## Rattus norvegicus Erg28 Ergosterol biosynthesis 28 homolog

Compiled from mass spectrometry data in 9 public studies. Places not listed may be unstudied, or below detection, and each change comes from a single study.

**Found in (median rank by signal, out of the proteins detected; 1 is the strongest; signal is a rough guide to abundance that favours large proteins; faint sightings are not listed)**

- glomerulus	#1100 of 6200 (1 study)
- kidney tubules	#2000 of 5900 (1 study)
- hippocampus	#2800 of 8500 (2 studies, 2200 to 3400)
- spinal cord	#4400 of 7100 (1 study)
- bone marrow mesenchymal stromal cells	#4600 of 7300 (1 study)
- INS-1E cells	#5400 of 10000 (1 study)
- cultured neuronal cells	#4300 of 6300 (1 study)

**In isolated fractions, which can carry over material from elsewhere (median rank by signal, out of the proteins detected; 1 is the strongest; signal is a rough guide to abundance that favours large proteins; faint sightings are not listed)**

- liver, microsomes	#960 of 5400 (1 study)
- brain, synaptic vesicles	#900 of 3200 (1 study)

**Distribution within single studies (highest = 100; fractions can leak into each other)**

- fractions of INS-1E cells: membranes 100, whole 43, nucleus 33

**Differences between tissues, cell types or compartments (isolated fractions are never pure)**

- Rattus norvegicus INS-1E cells; membrane fraction vs total lysate: 2× higher (n=3)